## Tryptophanol

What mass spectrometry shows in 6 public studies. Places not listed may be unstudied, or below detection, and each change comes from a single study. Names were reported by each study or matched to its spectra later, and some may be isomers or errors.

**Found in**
milk (Capra hircus) — 1 study
urine (Homo sapiens) — 1 study
kidney (Mus musculus) — 1 study
lung (Mus musculus) — 1 study
blood serum (Mus musculus) — 1 study
extensor digitorum longus muscle (Mus musculus) — 1 study
soleus muscle (Mus musculus) — 1 study